Title: nars – Asparaginyl-tRNA synthetase, Danio rerio

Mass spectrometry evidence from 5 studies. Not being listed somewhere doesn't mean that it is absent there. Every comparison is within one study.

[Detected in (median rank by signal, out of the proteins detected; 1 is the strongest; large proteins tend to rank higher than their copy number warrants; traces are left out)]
• embryo | #840 of 7700 (1 study)
• atrium | #810 of 5300 (1 study)
• larval trunk | #900 of 5700 (1 study)
• larva | #490 of 1300 (1 study)
• ventricle | #950 of 5000 (1 study)
• endothelial cells | #1400 of 2000 (1 study)

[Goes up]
• eif2b3 knockout vs wild type — deyolked whole zebrafish larvae — 1.7× (n=3)